Title: Zyxin (zyx-1) in Caenorhabditis elegans [Q9U3F4]

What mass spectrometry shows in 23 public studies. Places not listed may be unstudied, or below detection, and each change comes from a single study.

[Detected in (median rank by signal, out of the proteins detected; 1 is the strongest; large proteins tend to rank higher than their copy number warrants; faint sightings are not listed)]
whole body [#1400 of 5100 (8 studies, middle half 1100 to 3000)]
whole organism [#2000 of 4500 (5 studies, 1300 to 2500)]
dauer larva [#1600 of 3100 (1 study)]
whole animal [#2300 of 4700 (4 studies, 1000 to 3700)]
gravid adult [#2300 of 3400 (1 study)]
young adult [#3500 of 5400 (1 study)]
L4 larva [#4000 of 6000 (1 study)]

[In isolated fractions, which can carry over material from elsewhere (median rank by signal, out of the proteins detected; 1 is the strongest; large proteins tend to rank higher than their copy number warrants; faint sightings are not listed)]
whole-animal lysate, soluble fraction [#660 of 4000 (1 study)]

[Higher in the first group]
day 6 vs day 0, wild type, in insoluble protein aggregates from Caenorhabditis elegans: 1.7× (n=3)
day 5 vs day 1 of adulthood, wild type, in whole adult C. elegans worms: 1.9× (n=4)

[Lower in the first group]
adult day 10 vs adult day 1, in single whole adult Caenorhabditis elegans worms: 1.5× (n=10)
adult day 10 vs adult day 5, in single whole adult Caenorhabditis elegans worms: 1.9× (n=10)
L3 larvae (exiting dauer) vs dauer larvae, in whole daf-2(e1370) mutant Caenorhabditis elegans larvae: 8.2× (n=3)
added Sip1 vs no added chaperone, in insoluble fraction of lysate from non-synchronized hsp-17 deletion Caenorhabditis elegans heated at 37 °C: 2.6× (n=4)
cisplatin (300 ug/ml, 6 h) vs untreated, in sek-1 mutants, in 1-day-old adult Caenorhabditis elegans sek-1 mutant worms: 1.4× (n=4)